# Tmcc1 (Transmembrane and coiled-coil domains protein 1), Mus musculus [Q69ZZ6]

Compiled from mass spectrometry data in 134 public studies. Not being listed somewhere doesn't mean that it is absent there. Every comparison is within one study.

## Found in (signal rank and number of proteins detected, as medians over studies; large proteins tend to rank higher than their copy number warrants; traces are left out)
- peritoneal macrophages | rank 1400 of 6800 (1 study)
- Hoxb8-derived neutrophils | rank 1300 of 3900 (1 study)
- lung neutrophils | rank 1400 of 4000 (2 studies, 1100 to 1700)
- peritoneal exudate cells | rank 1900 of 4700 (1 study)
- peritoneal mast cells | rank 1900 of 4700 (1 study)
- colon | rank 2400 of 6800 (2 studies, 760 to 4100)
- quadriceps muscle | rank 1500 of 2600 (2 studies, 1100 to 1800)
- bone marrow neutrophils | rank 1900 of 4000 (3 studies, 1300 to 1900)
- blood myeloid cells | rank 2500 of 6000 (1 study)
- striatum | rank 2900 of 7800 (3 studies, 2300 to 4900)
- cortical neurons (Mus musculus with West Nile virus) | rank 2400 of 4800 (1 study)
- synovial fluid cells | rank 1900 of 3100 (1 study)
- hepatocytes | rank 2800 of 6600 (3 studies, 1200 to 4000)
- RAW264.7 cells | rank 1900 of 2800 (1 study)
- cortical neurons | rank 2800 of 6000 (3 studies, 2300 to 3100)
- retina | rank 3200 of 6500 (4 studies, 2100 to 4700)
- embryo head | rank 3400 of 7400 (1 study)
- cerebral cortex | rank 3400 of 7000 (5 studies, 2800 to 4700)
- skeletal muscle | rank 2600 of 4200 (6 studies, 2000 to 4500)
- spleen | rank 3800 of 8800 (2 studies, 2000 to 5600)
- hippocampal neurons | rank 3700 of 8000 (1 study)
- hippocampus | rank 3100 of 5600 (18 studies, middle half 2600 to 3400)
- thalamus | rank 4000 of 8800 (1 study)
- Th17 cells | rank 3400 of 6000 (1 study)
- astrocytes | rank 3600 of 6800 (2 studies, 2600 to 4600)
- prefrontal cortex | rank 3500 of 6300 (2 studies, 2900 to 4200)
- diaphragm | rank 3500 of 6100 (1 study)
- spermatogonia | rank 3900 of 7300 (1 study)
- splenic red pulp macrophages | rank 3700 of 6400 (1 study)
- colon epithelium (Mus musculus with Citrobacter rodentium) | rank 3700 of 6300 (1 study)
- primary neurons | rank 4400 of 9200 (1 study)
- brain | rank 3900 of 6800 (16 studies, middle half 3300 to 4200)
- cerebellum | rank 3800 of 6600 (3 studies, 3200 to 4900)
- forebrain excitatory neurons | rank 3200 of 4700 (1 study)
- liver | rank 3900 of 6600 (19 studies, middle half 3400 to 4600)
- cancer-associated fibroblasts | rank 3600 of 5500 (1 study)
- kidney | rank 5000 of 11000 (1 study)
- round spermatids | rank 4100 of 7000 (1 study)
- forebrain | rank 4300 of 7600 (1 study)
- hypothalamus | rank 4200 of 7100 (2 studies, 4000 to 4300)
- colon epithelial cells | rank 4300 of 7700 (1 study)
- neural retina | rank 4000 of 6200 (2 studies, 3300 to 4600)
- preosteoclasts | rank 3800 of 5600 (1 study)
- bone marrow-derived macrophages | rank 4500 of 7800 (1 study)
- liver sinusoidal endothelial cells | rank 4100 of 6500 (1 study)
- intestine | rank 4500 of 7600 (3 studies, 2500 to 5400)
- B16 cells | rank 3800 of 5600 (1 study)
- pancreatic cancer cells | rank 4300 of 7100 (1 study)
- lung fibroblasts | rank 4400 of 7100 (1 study)
- jejunum | rank 4800 of 7600 (2 studies, 2800 to 6800)
- gonadal white adipocytes | rank 4800 of 7600 (1 study)
- muscle stem cells | rank 4600 of 6900 (1 study)
- CD8+ T cells | rank 4900 of 7700 (1 study)
- hepatoma cells | rank 5400 of 8600 (1 study)
- pancreas | rank 5200 of 7900 (1 study)
- lung | rank 5800 of 9700 (1 study)
- Hepa 1-6 cells | rank 5300 of 7800 (1 study)
- spinal cord macrophages | rank 5800 of 8400 (1 study)

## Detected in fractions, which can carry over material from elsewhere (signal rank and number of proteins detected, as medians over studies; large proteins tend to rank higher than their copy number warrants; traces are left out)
- liver, cytoplasm | rank 1400 of 6600 (1 study)

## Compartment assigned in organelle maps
- endoplasmic reticulum | cortical neurons

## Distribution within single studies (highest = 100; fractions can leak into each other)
- brain 100, liver 79, kidney 45

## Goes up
- Compound 27 Elovl1 inhibitor (7 days) vs vehicle [membrane fraction of bone marrow cells from INR leukemic mice co-cultured with bone marrow endothelial cells]: 1.5× (n=3)
- day 4 neutrophils vs day 0 progenitors, control cells [neutrophils differentiated from mouse Hoxb8 cells for 4 days vs mouse Hoxb8 cell-derived progenitors, before differentiation]: quantified only in d4 control (n=3)
- Slc6a6 (TauT) knockout vs wild type [Lin-negative leukemia stem cells sorted from spleens of leukemic mice]: 1.6× (n=5)
- 4 weeks vs 1 week of age [liver of C57BL/6J mice]: 1.9× (n=10)
- zygotene vs leptotene spermatocytes [sorted male germ cells from mouse testis]: 1.5× (n=3)
- early pachytene vs zygotene spermatocytes [sorted male germ cells from mouse testis]: 1.7× (n=3)
- 4 weeks vs 1 week of age [spleen of C57BL/6J mice]: 2.9× (n=10)

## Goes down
- DSS colitis day 80 vs healthy [decellularized extracellular matrix of colon from mice]: 2.5× (n=5)
- lysolecithin lesion at 14 dpi vs no injection [corpus callosum of mice]: quantified only in 0 dpi control (n=5)
- COX10 knockout vs wild type [gastrocnemius muscle of adult male mice]: 2.1× (n=3)
- C26 tumour-bearing cachexia vs PBS control, both vehicle-treated [liver of adult male CD2F1 mice]: 1.8× (n=4)
- 24 h 2D culture of primary hepatocytes vs whole liver [primary hepatocytes isolated from liver of adult male C57BL/6NTac mice and 2D-cultured vs liver of adult male C57BL/6NTac mice]: 2.1× (n=8)
- anti-IL-17RA antibody vs vehicle gel, both with imiquimod [back skin of adult mice]: 1.5× (n=6)

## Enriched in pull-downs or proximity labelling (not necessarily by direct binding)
- astrocyte TurboID pull-down vs tdTomato control pull-down, both LPS-injected [streptavidin pull-downs of biotinylated proteins from cortex of adult mice with astrocyte-specific AAV expression]: quantified only in TurboID LPS (n=3)
- KLF5 antibody pull-down vs IgG control [anti-KLF5 and control IgG immunoprecipitations from mouse E14 embryonic stem cells]: quantified only in ESC KLF5 (n=3)
- neurofascin-155-TurboID proximity labelling vs no-TurboID control [streptavidin pull-downs from sternocleidomastoid muscle of biotin-injected mice]: quantified only in Nfasc-TurboID (n=2)

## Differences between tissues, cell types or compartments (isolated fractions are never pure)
- kidney vs brain [Mus musculus]: 2.3× lower (n=2)
- kidney vs liver, ZT4 [Mus musculus nuclear extract]: 3.2× lower (n=3)
- kidney vs liver, ZT7 [Mus musculus nuclear extract]: 2× lower (n=3)
- sorted mast cells vs total peritoneal exudate cells [Mus musculus]: 1.7× lower (n=6)

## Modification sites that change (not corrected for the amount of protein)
- S134 phosphorylation (Q69ZZ6): insulin (100 nM, 10 min) vs no insulin, in control cells [mouse 3T3-L1 adipocytes differentiated in culture]: 2.1× lower (n=6)
- S134 phosphorylation (Q69ZZ6): insulin (100 nM, 10 min) vs no insulin, in dexamethasone-treated cells [mouse 3T3-L1 adipocytes differentiated in culture]: 1.6× lower (n=4)
- S134 phosphorylation (Q69ZZ6): chronic insulin vs untreated, both insulin-stimulated [mouse 3T3-L1 adipocytes differentiated in culture]: 2.5× higher (n=4)
- S134 phosphorylation (Q69ZZ6): TNF vs untreated, both insulin-stimulated [mouse 3T3-L1 adipocytes differentiated in culture]: 1.6× higher (n=4)
- S134 phosphorylation (Q69ZZ6): JAK2 V617F vs wild-type JAK2, both untreated [mouse Ba/F3 pro-B cells expressing JAK2]: 1.9× lower (n=4)
- S134 phosphorylation (Q69ZZ6): EPO vs untreated, wild-type JAK2 [mouse Ba/F3 pro-B cells expressing JAK2]: 1.6× lower (n=4)
- S134 phosphorylation (Q69ZZ6): TrkC D240A;D242A knock-in vs wild type [cortex of 4-6 week-old mice]: 1.5× higher (n=4)
- S134 phosphorylation (Q69ZZ6): high KCl (56 mM, 5 min) vs low KCl (5.6 mM, 5 min) [cultured hippocampal neurons from mouse embryos (DIV21)]: 1.7× lower (n=4)
- S134 phosphorylation (Q69ZZ6): TrkC D240A;D242A knock-in vs wild type [hippocampus of 4-week-old mice]: 1.5× higher (n=4)
- S378 phosphorylation (Q69ZZ6): dexamethasone vs untreated, both insulin-stimulated [mouse 3T3-L1 adipocytes differentiated in culture]: 1.9× higher (n=4)
- S378 phosphorylation (Q69ZZ6): dexamethasone vs untreated, both unstimulated [mouse 3T3-L1 adipocytes differentiated in culture]: 2× higher (n=4)
- S378 phosphorylation (Q69ZZ6): P301S (PS19) tauopathy model vs wild type [brain (anterior left hemisphere) of mice]: 1.9× higher (n=4)
- S378 phosphorylation (Q69ZZ6): TrkC D240A;D242A knock-in vs wild type [cortex of 4-6 week-old mice]: 1.3× higher (n=4)
- S378 phosphorylation (Q69ZZ6): human ULK1 re-expression vs vector control, both starved in HBSS [ULK1/ULK2 double knockout mouse embryonic fibroblasts]: 2.2× lower (n=5)
- S378 phosphorylation (Q69ZZ6): 72 h of epiblast-like cell induction vs untreated [mouse embryonic stem cells (E14TG2a) differentiated towards epiblast-like cells]: 2.6× lower (n=4)
- S378 phosphorylation (Q69ZZ6): high KCl (56 mM, 5 min) vs low KCl (5.6 mM, 5 min) [cultured hippocampal neurons from mouse embryos (DIV21)]: 1.4× lower (n=4)
- S388 phosphorylation (Q69ZZ6): dexamethasone vs untreated, both insulin-stimulated [mouse 3T3-L1 adipocytes differentiated in culture]: 1.5× higher (n=4)
- S388 phosphorylation (Q69ZZ6): Ybx1 shRNA knockdown vs non-targeting shRNA [mouse Ba/F3 pro-B cells expressing JAK2 V617F]: 2.4× higher (n=4)
- S388 phosphorylation (Q69ZZ6): human ULK1 re-expression vs vector control, both starved in HBSS [ULK1/ULK2 double knockout mouse embryonic fibroblasts]: 5.6× higher (n=5)
- S410 phosphorylation (Q69ZZ6): dexamethasone vs untreated, both insulin-stimulated [mouse 3T3-L1 adipocytes differentiated in culture]: 1.5× higher (n=4)
- S410 phosphorylation (Q69ZZ6): dexamethasone vs untreated, both unstimulated [mouse 3T3-L1 adipocytes differentiated in culture]: 1.7× higher (n=4)
- S410 phosphorylation (Q69ZZ6): JAK2 V617F vs wild-type JAK2, both untreated [mouse Ba/F3 pro-B cells expressing JAK2]: quantified only in WT untreated (n=4)
- S410 phosphorylation (Q69ZZ6): EPO vs untreated, wild-type JAK2 [mouse Ba/F3 pro-B cells expressing JAK2]: quantified only in WT untreated (n=4)
- S475 phosphorylation (Q69ZZ6): human ULK1 re-expression vs vector control, both starved in HBSS [ULK1/ULK2 double knockout mouse embryonic fibroblasts]: 8.6× higher (n=5)